**TG 15:0_18:2_22:6**

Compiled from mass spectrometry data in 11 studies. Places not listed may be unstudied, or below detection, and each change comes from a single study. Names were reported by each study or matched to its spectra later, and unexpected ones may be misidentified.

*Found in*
  liver (Mus musculus) | 4 studies
  whole body (Haemonchus contortus) | 1 study
  dried blood spots (Homo sapiens) | 1 study
  blood serum (Homo sapiens) | 1 study
  white adipose tissue (Homo sapiens) | 1 study
  adrenal gland (Mus musculus) | 1 study
  brown adipose tissue (Mus musculus) | 1 study
  white adipose tissue (Mus musculus) | 1 study
  adipose tissue (Mus musculus) | 1 study
  blood plasma (Mus musculus) | 1 study
  liver tumor (Mus musculus) | 1 study
  blood plasma (Rattus norvegicus) | 1 study

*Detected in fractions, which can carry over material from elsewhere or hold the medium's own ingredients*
  heart, mitochondria (Mus musculus) | 1 study

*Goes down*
  blood plasma of rats fed a high-fat diet; after meal vs before meal, high-fat diet: 2.3x (n=10)
  blood plasma of rats fed a high-fat diet vs blood plasma of rats fed a low-fat control diet; high-fat diet vs low-fat control diet, after meal: 2.5x (n=10)
  liver of 8-10 week old male C57BL/6J mice; Fads2 knockout vs wild type: 2.3x (n=3)